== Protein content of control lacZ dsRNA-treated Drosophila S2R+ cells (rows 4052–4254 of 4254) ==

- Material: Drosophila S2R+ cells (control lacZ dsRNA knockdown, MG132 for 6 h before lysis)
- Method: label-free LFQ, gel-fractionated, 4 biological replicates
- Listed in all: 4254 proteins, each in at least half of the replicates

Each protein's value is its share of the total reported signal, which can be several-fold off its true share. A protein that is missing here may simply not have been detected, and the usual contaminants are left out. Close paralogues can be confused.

{"Gene": "CG3884", "Protein name": "RE21371p", "Abundance (ppm)": 2.2, "Found in": "4/4"}
{"Gene": "kat80", "Protein name": "Katanin p80 WD40 repeat-containing subunit B1", "Abundance (ppm)": 2.2, "Found in": "2/4"}
{"Gene": "wash", "Protein name": "WASH complex subunit 1", "Abundance (ppm)": 2.2, "Found in": "3/4"}
{"Gene": "robo2", "Protein name": "FI23903p1", "Abundance (ppm)": 2.2, "Found in": "3/4"}
{"Gene": "mRpL18", "Protein name": "Large ribosomal subunit protein uL18m", "Abundance (ppm)": 2.2, "Found in": "4/4"}
{"Gene": "5PtaseI", "Protein name": "5PtaseI, isoform C", "Abundance (ppm)": 2.1, "Found in": "3/4"}
{"Gene": "cta", "Protein name": "Guanine nucleotide-binding protein subunit alpha homolog", "Abundance (ppm)": 2.1, "Found in": "4/4"}
{"Gene": "pnt", "Protein name": "ETS-like protein pointed", "Abundance (ppm)": 2.1, "Found in": "2/4"}
{"Gene": "l(1)G0232", "Protein name": "Protein tyrosine phosphatase Meg2, isoform G", "Abundance (ppm)": 2.1, "Found in": "4/4"}
{"Gene": "CG1628", "Protein name": "CG1628, isoform C", "Abundance (ppm)": 2.1, "Found in": "4/4"}
{"Gene": "Mau2", "Protein name": "MAU2 chromatid cohesion factor homolog", "Abundance (ppm)": 2.1, "Found in": "4/4"}
{"Gene": "Atg6", "Protein name": "Beclin-1-like protein", "Abundance (ppm)": 2.1, "Found in": "2/4"}
{"Gene": "Plekhm1", "Protein name": "Pleckstrin homology and RUN domain containing M1", "Abundance (ppm)": 2.1, "Found in": "2/4"}
{"Gene": "Dmel\\CG6357", "Protein name": "Cathepsin propeptide inhibitor domain-containing protein", "Abundance (ppm)": 2.1, "Found in": "3/4"}
{"Gene": "FucTB", "Protein name": "Alpha-(1,3)-fucosyltransferase B", "Abundance (ppm)": 2.1, "Found in": "2/4"}
{"Gene": "CG7860", "Protein name": "Probable isoaspartyl peptidase/L-asparaginase CG7860", "Abundance (ppm)": 2.1, "Found in": "3/4"}
{"Gene": "Uqcc1", "Protein name": "Ubiquinol-cytochrome c reductase complex assembly factor 1", "Abundance (ppm)": 2, "Found in": "4/4"}
{"Gene": "Gas41", "Protein name": "YEATS domain-containing protein 4", "Abundance (ppm)": 2, "Found in": "4/4"}
{"Gene": "CG1434", "Protein name": "CG1434, isoform A", "Abundance (ppm)": 2, "Found in": "4/4"}
{"Gene": "Mondo", "Protein name": "FI20159p1", "Abundance (ppm)": 2, "Found in": "2/4"}
{"Gene": "step", "Protein name": "AT16263p", "Abundance (ppm)": 2, "Found in": "4/4"}
{"Gene": "CG7029", "Protein name": "CG7029, isoform G", "Abundance (ppm)": 2, "Found in": "2/4"}
{"Gene": "asparagine-synthetase", "Protein name": "Asparagine synthetase", "Abundance (ppm)": 2, "Found in": "4/4"}
{"Gene": "mRpL38", "Protein name": "Mitochondrial ribosomal protein L38", "Abundance (ppm)": 2, "Found in": "2/4"}
{"Gene": "CG32590", "Protein name": "BLOC-1-related complex subunit 8 homolog", "Abundance (ppm)": 1.9, "Found in": "3/4"}
{"Gene": "CG4896", "Protein name": "CG4896, isoform K", "Abundance (ppm)": 1.9, "Found in": "4/4"}
{"Gene": "Max", "Protein name": "Protein max", "Abundance (ppm)": 1.9, "Found in": "4/4"}
{"Gene": "Dmel\\CG17597", "Protein name": "propanoyl-CoA C-acyltransferase", "Abundance (ppm)": 1.9, "Found in": "2/4"}
{"Gene": "mRpS25", "Protein name": "Small ribosomal subunit protein mS25", "Abundance (ppm)": 1.9, "Found in": "4/4"}
{"Gene": "Dmel\\CG14210", "Protein name": "Coiled-coil domain-containing protein 86", "Abundance (ppm)": 1.9, "Found in": "4/4"}
{"Gene": "CG12393", "Protein name": "Inositol phosphatase interacting protein, isoform A", "Abundance (ppm)": 1.9, "Found in": "4/4"}
{"Gene": "CG10353-RC", "Protein name": "Anoctamin", "Abundance (ppm)": 1.9, "Found in": "3/4"}
{"Gene": "CG30389", "Protein name": "Uncharacterized protein, isoform A", "Abundance (ppm)": 1.9, "Found in": "4/4"}
{"Gene": "Roc1a", "Protein name": "RING-box protein 1A", "Abundance (ppm)": 1.9, "Found in": "2/4"}
{"Gene": "CG9323", "Protein name": "CG9323, isoform A", "Abundance (ppm)": 1.9, "Found in": "2/4"}
{"Gene": "CG15561", "Protein name": "G patch domain-containing protein 4", "Abundance (ppm)": 1.9, "Found in": "4/4"}
{"Gene": "Gprk2", "Protein name": "G protein-coupled receptor kinase 2", "Abundance (ppm)": 1.8, "Found in": "2/4"}
{"Gene": "Arip4", "Protein name": "Helicase ARIP4", "Abundance (ppm)": 1.8, "Found in": "3/4"}
{"Gene": "GstS1", "Protein name": "Glutathione S-transferase S1", "Abundance (ppm)": 1.8, "Found in": "2/4"}
{"Gene": "anon-WO0172774.52", "Protein name": "RH33377p", "Abundance (ppm)": 1.8, "Found in": "4/4"}
{"Gene": "CG13773", "Protein name": "RNA polymerase I subunit F", "Abundance (ppm)": 1.8, "Found in": "4/4"}
{"Gene": "Wdr59", "Protein name": "GATOR2 complex protein Wdr59", "Abundance (ppm)": 1.8, "Found in": "2/4"}
{"Gene": "TRAM", "Protein name": "Translocating chain-associated membrane protein", "Abundance (ppm)": 1.8, "Found in": "4/4"}
{"Gene": "CG15362", "Protein name": "Adenosine 5'-monophosphoramidase HINT3", "Abundance (ppm)": 1.8, "Found in": "3/4"}
{"Gene": "Tnks", "Protein name": "Poly [ADP-ribose] polymerase tankyrase", "Abundance (ppm)": 1.8, "Found in": "3/4"}
{"Gene": "Dmel\\CG7133", "Protein name": "DnaJ homolog subfamily B member 9", "Abundance (ppm)": 1.8, "Found in": "2/4"}
{"Gene": "Srp9", "Protein name": "Signal recognition particle 9 kDa protein", "Abundance (ppm)": 1.7, "Found in": "4/4"}
{"Gene": "CG7231-RD", "Protein name": "CG7231, isoform C", "Abundance (ppm)": 1.7, "Found in": "4/4"}
{"Gene": "Dmel\\CG9300", "Protein name": "LD21924p", "Abundance (ppm)": 1.7, "Found in": "2/4"}
{"Gene": "Dmel\\CG12091", "Protein name": "Protein phosphatase", "Abundance (ppm)": 1.7, "Found in": "2/4"}
{"Gene": "thr", "Protein name": "Protein three rows", "Abundance (ppm)": 1.7, "Found in": "2/4"}
{"Gene": "yuri", "Protein name": "Yuri gagarin, isoform D", "Abundance (ppm)": 1.7, "Found in": "4/4"}
{"Gene": "fs(1)K10", "Protein name": "DNA-binding protein K10", "Abundance (ppm)": 1.7, "Found in": "2/4"}
{"Gene": "CG9561", "Protein name": "SD20656p", "Abundance (ppm)": 1.7, "Found in": "4/4"}
{"Gene": "CG2061", "Protein name": "LanC-like protein 3 homolog", "Abundance (ppm)": 1.7, "Found in": "2/4"}
{"Gene": "CG13191", "Protein name": "LYR motif-containing protein 2", "Abundance (ppm)": 1.7, "Found in": "4/4"}
{"Gene": "spin", "Protein name": "Protein spinster", "Abundance (ppm)": 1.7, "Found in": "4/4"}
{"Gene": "SCCRO", "Protein name": "DCN1-like protein 1", "Abundance (ppm)": 1.7, "Found in": "4/4"}
{"Gene": "Amus", "Protein name": "U6 snRNA methylphosphate capping enzyme Amus", "Abundance (ppm)": 1.7, "Found in": "2/4"}
{"Gene": "CG13690", "Protein name": "Ribonuclease H2 subunit A", "Abundance (ppm)": 1.7, "Found in": "2/4"}
{"Gene": "gem", "Protein name": "Gemini, isoform F", "Abundance (ppm)": 1.6, "Found in": "2/4"}
{"Gene": "CG42271", "Protein name": "phosphatidylinositol-3,4-bisphosphate 4-phosphatase", "Abundance (ppm)": 1.6, "Found in": "3/4"}
{"Gene": "ana1", "Protein name": "Anastral spindle 1, isoform A", "Abundance (ppm)": 1.6, "Found in": "4/4"}
{"Gene": "Dmel\\CG3548", "Protein name": "Regulatory protein zeste", "Abundance (ppm)": 1.6, "Found in": "4/4"}
{"Gene": "CG13373", "Protein name": "Uncharacterized protein, isoform B", "Abundance (ppm)": 1.6, "Found in": "3/4"}
{"Gene": "CG9636", "Protein name": "CG9636, isoform C", "Abundance (ppm)": 1.6, "Found in": "4/4"}
{"Gene": "Ip6k", "Protein name": "Kinase", "Abundance (ppm)": 1.6, "Found in": "4/4"}
{"Gene": "Asx", "Protein name": "Polycomb group protein Asx", "Abundance (ppm)": 1.6, "Found in": "4/4"}
{"Gene": "MCPH1", "Protein name": "IP08064p", "Abundance (ppm)": 1.6, "Found in": "4/4"}
{"Gene": "pie", "Protein name": "Pineapple eye protein", "Abundance (ppm)": 1.5, "Found in": "4/4"}
{"Gene": "CRIF", "Protein name": "CR6-interacting factor", "Abundance (ppm)": 1.5, "Found in": "4/4"}
{"Gene": "mbm", "Protein name": "Protein mushroom body miniature", "Abundance (ppm)": 1.5, "Found in": "4/4"}
{"Gene": "peo", "Protein name": "Protein pendolino", "Abundance (ppm)": 1.5, "Found in": "4/4"}
{"Gene": "CG7701", "Protein name": "Uncharacterized protein, isoform D", "Abundance (ppm)": 1.5, "Found in": "4/4"}
{"Gene": "E(var)3-9", "Protein name": "Enhancer of variegation 3-9", "Abundance (ppm)": 1.5, "Found in": "4/4"}
{"Gene": "Pnn", "Protein name": "Pinin, isoform A", "Abundance (ppm)": 1.5, "Found in": "3/4"}
{"Gene": "Phax", "Protein name": "Phosphorylated adaptor for RNA export, isoform B", "Abundance (ppm)": 1.5, "Found in": "2/4"}
{"Gene": "cactin", "Protein name": "Splicing factor Cactin", "Abundance (ppm)": 1.5, "Found in": "4/4"}
{"Gene": "Taf13", "Protein name": "Transcription initiation factor TFIID subunit 13", "Abundance (ppm)": 1.5, "Found in": "2/4"}
{"Gene": "pug", "Protein name": "C-1-tetrahydrofolate synthase, cytoplasmic", "Abundance (ppm)": 1.5, "Found in": "4/4"}
{"Gene": "CG4788-RA", "Protein name": "CG4788, isoform A", "Abundance (ppm)": 1.5, "Found in": "2/4"}
{"Gene": "Taf12", "Protein name": "Transcription initiation factor TFIID subunit 12", "Abundance (ppm)": 1.5, "Found in": "3/4"}
{"Gene": "Mnn1", "Protein name": "Menin 1, isoform A", "Abundance (ppm)": 1.4, "Found in": "2/4"}
{"Gene": "rno", "Protein name": "PHD finger protein rhinoceros", "Abundance (ppm)": 1.4, "Found in": "4/4"}
{"Gene": "Pof", "Protein name": "Protein painting of fourth", "Abundance (ppm)": 1.4, "Found in": "2/4"}
{"Gene": "Dmel\\CG15047", "Protein name": "MIP23504p", "Abundance (ppm)": 1.4, "Found in": "4/4"}
{"Gene": "tay", "Protein name": "Tay bridge, isoform D", "Abundance (ppm)": 1.4, "Found in": "4/4"}
{"Gene": "esc", "Protein name": "Polycomb protein esc", "Abundance (ppm)": 1.4, "Found in": "2/4"}
{"Gene": "Rtel1", "Protein name": "Regulator of telomere elongation helicase 1 homolog", "Abundance (ppm)": 1.4, "Found in": "2/4"}
{"Gene": "Hira", "Protein name": "Protein HIRA homolog", "Abundance (ppm)": 1.4, "Found in": "2/4"}
{"Gene": "kuz", "Protein name": "ADAM10 endopeptidase", "Abundance (ppm)": 1.3, "Found in": "4/4"}
{"Gene": "Sin1", "Protein name": "Stress-activated map kinase-interacting protein 1", "Abundance (ppm)": 1.3, "Found in": "2/4"}
{"Gene": "Rsf1", "Protein name": "RNA-binding protein Rsf1", "Abundance (ppm)": 1.3, "Found in": "4/4"}
{"Gene": "CG1383", "Protein name": "polynucleotide adenylyltransferase", "Abundance (ppm)": 1.3, "Found in": "4/4"}
{"Gene": "sm", "Protein name": "Smooth protein", "Abundance (ppm)": 1.3, "Found in": "4/4"}
{"Gene": "CG8289", "Protein name": "CG8289, isoform B", "Abundance (ppm)": 1.3, "Found in": "3/4"}
{"Gene": "MrgBP", "Protein name": "MRG/MORF4L binding protein", "Abundance (ppm)": 1.3, "Found in": "4/4"}
{"Gene": "Dmel\\CG15432", "Protein name": "GEO11163p1", "Abundance (ppm)": 1.3, "Found in": "3/4"}
{"Gene": "CG7872", "Protein name": "DnaJ homolog subfamily C member 25 homolog", "Abundance (ppm)": 1.3, "Found in": "3/4"}
{"Gene": "roh", "Protein name": "Reduction of Rh1, isoform A", "Abundance (ppm)": 1.3, "Found in": "4/4"}
{"Gene": "Hml", "Protein name": "Hemolectin, isoform B", "Abundance (ppm)": 1.3, "Found in": "2/4"}
{"Gene": "Sf3b5", "Protein name": "Splicing factor 3B subunit 5", "Abundance (ppm)": 1.3, "Found in": "2/4"}
{"Gene": "temp", "Protein name": "LD45906p", "Abundance (ppm)": 1.3, "Found in": "2/4"}
{"Gene": "IntS14", "Protein name": "Integrator complex subunit 14", "Abundance (ppm)": 1.3, "Found in": "4/4"}
{"Gene": "Sem1", "Protein name": "Probable 26S proteasome complex subunit sem1", "Abundance (ppm)": 1.3, "Found in": "4/4"}
{"Gene": "lmgB", "Protein name": "AT07979p2", "Abundance (ppm)": 1.3, "Found in": "4/4"}
{"Gene": "drn", "Protein name": "Doctor no, isoform B", "Abundance (ppm)": 1.3, "Found in": "4/4"}
{"Gene": "CG4452", "Protein name": "CG4452, isoform A", "Abundance (ppm)": 1.3, "Found in": "4/4"}
{"Gene": "Dmel\\CG11030", "Protein name": "FI04466p", "Abundance (ppm)": 1.3, "Found in": "2/4"}
{"Gene": "CG5535", "Protein name": "CG5535, isoform B", "Abundance (ppm)": 1.3, "Found in": "2/4"}
{"Gene": "Catsup", "Protein name": "Protein catecholamines up", "Abundance (ppm)": 1.3, "Found in": "3/4"}
{"Gene": "B4", "Protein name": "B4, isoform A", "Abundance (ppm)": 1.3, "Found in": "4/4"}
{"Gene": "mRpS18B", "Protein name": "Small ribosomal subunit protein mS40", "Abundance (ppm)": 1.2, "Found in": "3/4"}
{"Gene": "Tpt", "Protein name": "2'-phosphotransferase", "Abundance (ppm)": 1.2, "Found in": "2/4"}
{"Gene": "Tcs6", "Protein name": "L antigen family member 3", "Abundance (ppm)": 1.2, "Found in": "4/4"}
{"Gene": "CG7943", "Protein name": "CG7943, isoform A", "Abundance (ppm)": 1.2, "Found in": "2/4"}
{"Gene": "idc", "Protein name": "Identity crisis", "Abundance (ppm)": 1.2, "Found in": "4/4"}
{"Gene": "CG7987", "Protein name": "CG7987, isoform A", "Abundance (ppm)": 1.2, "Found in": "2/4"}
{"Gene": "Septin5", "Protein name": "Septin", "Abundance (ppm)": 1.2, "Found in": "2/4"}
{"Gene": "CG11342", "Protein name": "Probable RNA methyltransferase CG11342", "Abundance (ppm)": 1.2, "Found in": "2/4"}
{"Gene": "CaMKI", "Protein name": "Calcium/calmodulin-dependent protein kinase I, isoform I", "Abundance (ppm)": 1.2, "Found in": "4/4"}
{"Gene": "CG5390-RA", "Protein name": "CG5390, isoform A", "Abundance (ppm)": 1.2, "Found in": "3/4"}
{"Gene": "l(2)k05819", "Protein name": "Lethal (2) k05819, isoform C", "Abundance (ppm)": 1.2, "Found in": "4/4"}
{"Gene": "CG4617", "Protein name": "CG4617, isoform A", "Abundance (ppm)": 1.2, "Found in": "3/4"}
{"Gene": "Dmel\\CG42336", "Protein name": "AT13707p", "Abundance (ppm)": 1.1, "Found in": "3/4"}
{"Gene": "BtbVII", "Protein name": "BTB-protein-VII, isoform F", "Abundance (ppm)": 1.1, "Found in": "4/4"}
{"Gene": "CG12258", "Protein name": "LD33178p", "Abundance (ppm)": 1.1, "Found in": "4/4"}
{"Gene": "BCL7-like", "Protein name": "BCL7-like", "Abundance (ppm)": 1.1, "Found in": "4/4"}
{"Gene": "ssp2", "Protein name": "LD42058p", "Abundance (ppm)": 1, "Found in": "2/4"}
{"Gene": "TfIIA-S", "Protein name": "Transcription initiation factor IIA subunit 2", "Abundance (ppm)": 1, "Found in": "4/4"}
{"Gene": "CG18292-RA", "Protein name": "CDK2-associated protein 1, isoform A", "Abundance (ppm)": 0.98, "Found in": "4/4"}
{"Gene": "C1GalTA", "Protein name": "Glycoprotein-N-acetylgalactosamine 3-beta-galactosyltransferase 1", "Abundance (ppm)": 0.95, "Found in": "2/4"}
{"Gene": "CG11945", "Protein name": "FI03658p", "Abundance (ppm)": 0.95, "Found in": "4/4"}
{"Gene": "mRpS7", "Protein name": "Small ribosomal subunit protein uS7m", "Abundance (ppm)": 0.93, "Found in": "2/4"}
{"Gene": "Dmel\\CG17385", "Protein name": "IP01247p", "Abundance (ppm)": 0.92, "Found in": "2/4"}
{"Gene": "CG5577", "Protein name": "CG5577, isoform A", "Abundance (ppm)": 0.9, "Found in": "4/4"}
{"Gene": "Kdm4B", "Protein name": "Probable lysine-specific demethylase 4B", "Abundance (ppm)": 0.89, "Found in": "3/4"}
{"Gene": "Hexim", "Protein name": "HEXIM ortholog, isoform A", "Abundance (ppm)": 0.85, "Found in": "4/4"}
{"Gene": "Dmel\\CG11696", "Protein name": "LD18373p", "Abundance (ppm)": 0.83, "Found in": "3/4"}
{"Gene": "CG8929", "Protein name": "CG8929, isoform C", "Abundance (ppm)": 0.83, "Found in": "4/4"}
{"Gene": "Spindly", "Protein name": "Spindly", "Abundance (ppm)": 0.83, "Found in": "2/4"}
{"Gene": "WASp", "Protein name": "WASp, isoform C", "Abundance (ppm)": 0.81, "Found in": "3/4"}
{"Gene": "dmGlut", "Protein name": "Dietary and metabolic glutamate transporter", "Abundance (ppm)": 0.81, "Found in": "3/4"}
{"Gene": "CG18490", "Protein name": "FI22313p1", "Abundance (ppm)": 0.81, "Found in": "4/4"}
{"Gene": "Sap30", "Protein name": "Histone deacetylase complex subunit SAP30 homolog", "Abundance (ppm)": 0.8, "Found in": "2/4"}
{"Gene": "Dmel\\CG16986", "Protein name": "GEO12033p1", "Abundance (ppm)": 0.8, "Found in": "4/4"}
{"Gene": "POSH", "Protein name": "RING-type E3 ubiquitin transferase", "Abundance (ppm)": 0.79, "Found in": "2/4"}
{"Gene": "caly", "Protein name": "Ubiquitin carboxyl-terminal hydrolase calypso", "Abundance (ppm)": 0.79, "Found in": "4/4"}
{"Gene": "CG6951", "Protein name": "Probable deoxycytidylate deaminase", "Abundance (ppm)": 0.78, "Found in": "2/4"}
{"Gene": "pigs", "Protein name": "GAS2-like protein pickled eggs", "Abundance (ppm)": 0.78, "Found in": "3/4"}
{"Gene": "Klp67A", "Protein name": "Kinesin-like protein", "Abundance (ppm)": 0.76, "Found in": "2/4"}
{"Gene": "Lrch", "Protein name": "Leucine-rich repeat and calponin homology domain-containing protein", "Abundance (ppm)": 0.76, "Found in": "4/4"}
{"Gene": "EG:100G10.1", "Protein name": "EG:100G10.1 protein", "Abundance (ppm)": 0.74, "Found in": "4/4"}
{"Gene": "ringer", "Protein name": "Tubulin polymerization-promoting protein homolog", "Abundance (ppm)": 0.74, "Found in": "2/4"}
{"Gene": "Dmel\\CG2202", "Protein name": "RE22038p", "Abundance (ppm)": 0.74, "Found in": "4/4"}
{"Gene": "Brf", "Protein name": "Brf, isoform A", "Abundance (ppm)": 0.74, "Found in": "2/4"}
{"Gene": "CG2811", "Protein name": "Putative gamma-glutamylcyclotransferase CG2811", "Abundance (ppm)": 0.73, "Found in": "2/4"}
{"Gene": "Dmel\\CG10465", "Protein name": "RE57120p", "Abundance (ppm)": 0.73, "Found in": "2/4"}
{"Gene": "Gem2", "Protein name": "Gem-associated protein 2", "Abundance (ppm)": 0.71, "Found in": "3/4"}
{"Gene": "Taf11", "Protein name": "Transcription initiation factor TFIID subunit 11", "Abundance (ppm)": 0.69, "Found in": "2/4"}
{"Gene": "CG8128", "Protein name": "CG8128, isoform A", "Abundance (ppm)": 0.68, "Found in": "2/4"}
{"Gene": "CG5986", "Protein name": "CG5986, isoform A", "Abundance (ppm)": 0.67, "Found in": "4/4"}
{"Gene": "Prosap", "Protein name": "Prosap, isoform E", "Abundance (ppm)": 0.66, "Found in": "2/4"}
{"Gene": "Dmel\\CG7492", "Protein name": "LD12639p", "Abundance (ppm)": 0.65, "Found in": "2/4"}
{"Gene": "CG5694", "Protein name": "CG5694, isoform A", "Abundance (ppm)": 0.65, "Found in": "2/4"}
{"Gene": "Jheh1", "Protein name": "Juvenile hormone epoxide hydrolase 1", "Abundance (ppm)": 0.65, "Found in": "2/4"}
{"Gene": "CG7183", "Protein name": "CG7183, isoform A", "Abundance (ppm)": 0.65, "Found in": "4/4"}
{"Gene": "Dmel\\CG13807", "Protein name": "IP04067p", "Abundance (ppm)": 0.63, "Found in": "4/4"}
{"Gene": "beta4GalT7", "Protein name": "Beta-1,4-galactosyltransferase 7", "Abundance (ppm)": 0.62, "Found in": "2/4"}
{"Gene": "NiPp1", "Protein name": "Nuclear inhibitor of protein phosphatase 1", "Abundance (ppm)": 0.62, "Found in": "4/4"}
{"Gene": "Dmel\\CG13603", "Protein name": "GH22341p", "Abundance (ppm)": 0.62, "Found in": "3/4"}
{"Gene": "Ankrd11", "Protein name": "LD07457p", "Abundance (ppm)": 0.61, "Found in": "2/4"}
{"Gene": "Taf10", "Protein name": "Transcription initiation factor TFIID subunit 10", "Abundance (ppm)": 0.59, "Found in": "3/4"}
{"Gene": "lilli", "Protein name": "AF4/FMR2 family member lilli", "Abundance (ppm)": 0.56, "Found in": "2/4"}
{"Gene": "CG8468", "Protein name": "CG8468, isoform A", "Abundance (ppm)": 0.55, "Found in": "2/4"}
{"Gene": "mus304", "Protein name": "ATR-interacting protein mus304", "Abundance (ppm)": 0.53, "Found in": "4/4"}
{"Gene": "CG11902", "Protein name": "Zinc finger protein Xfin", "Abundance (ppm)": 0.53, "Found in": "3/4"}
{"Gene": "Nse4", "Protein name": "Non-structural maintenance of chromosomes element 4", "Abundance (ppm)": 0.52, "Found in": "4/4"}
{"Gene": "Dmel\\CG8675", "Protein name": "CG8675-PA", "Abundance (ppm)": 0.51, "Found in": "2/4"}
{"Gene": "CG3817", "Protein name": "RRP15-like protein", "Abundance (ppm)": 0.47, "Found in": "2/4"}
{"Gene": "CG6144", "Protein name": "CG6144, isoform B", "Abundance (ppm)": 0.46, "Found in": "3/4"}
{"Gene": "Spt20", "Protein name": "SAGA complex subunit Spt20", "Abundance (ppm)": 0.45, "Found in": "4/4"}
{"Gene": "CG15447", "Protein name": "LD23009p", "Abundance (ppm)": 0.45, "Found in": "4/4"}
{"Gene": "CG6191-RA", "Protein name": "CG6191, isoform A", "Abundance (ppm)": 0.44, "Found in": "2/4"}
{"Gene": "Ccdc56", "Protein name": "Cytochrome c oxidase assembly factor 3, mitochondrial", "Abundance (ppm)": 0.44, "Found in": "2/4"}
{"Gene": "Usp30", "Protein name": "Ubiquitin carboxyl-terminal hydrolase 30 homolog", "Abundance (ppm)": 0.41, "Found in": "3/4"}
{"Gene": "shop", "Protein name": "Sulfite oxidase, mitochondrial", "Abundance (ppm)": 0.39, "Found in": "2/4"}
{"Gene": "CG15535", "Protein name": "GEO10831p1", "Abundance (ppm)": 0.36, "Found in": "4/4"}
{"Gene": "oys", "Protein name": "Lysophospholipid acyltransferase 6", "Abundance (ppm)": 0.34, "Found in": "2/4"}
{"Gene": "CG30421-RA", "Protein name": "Ubiquitin specific protease 15/31, isoform B", "Abundance (ppm)": 0.33, "Found in": "2/4"}
{"Gene": "Ravus", "Protein name": "FI14740p", "Abundance (ppm)": 0.33, "Found in": "2/4"}
{"Gene": "Orc5", "Protein name": "Origin recognition complex subunit 5", "Abundance (ppm)": 0.29, "Found in": "2/4"}
{"Gene": "out", "Protein name": "BcDNA.LD28120", "Abundance (ppm)": 0.29, "Found in": "3/4"}
{"Gene": "Dmel\\CG14483", "Protein name": "GEO10187p1", "Abundance (ppm)": 0.29, "Found in": "3/4"}
{"Gene": "arx", "Protein name": "Gametocyte-specific factor 1 homolog", "Abundance (ppm)": 0.29, "Found in": "3/4"}
{"Gene": "CG9154", "Protein name": "Protein-lysine N-methyltransferase CG9154", "Abundance (ppm)": 0.28, "Found in": "3/4"}
{"Gene": "chico", "Protein name": "Insulin receptor substrate 1", "Abundance (ppm)": 0.28, "Found in": "2/4"}
{"Gene": "EG:63B12.11", "Protein name": "GEO02601p1", "Abundance (ppm)": 0.26, "Found in": "2/4"}
{"Gene": "CG5116-RA", "Protein name": "CG5116, isoform A", "Abundance (ppm)": 0.25, "Found in": "2/4"}
{"Gene": "CG4497", "Protein name": "CG4497, isoform A", "Abundance (ppm)": 0.22, "Found in": "2/4"}
{"Gene": "Blos3", "Protein name": "Biogenesis of lysosome-related organelles complex 1 subunit 3", "Abundance (ppm)": 0.2, "Found in": "2/4"}
{"Gene": "Ubc2", "Protein name": "Ubiquitin-conjugating enzyme E2-24 kDa", "Abundance (ppm)": 0.15, "Found in": "2/4"}
{"Gene": "CG4951", "Protein name": "Uncharacterized protein CG4951", "Abundance (ppm)": 0.15, "Found in": "2/4"}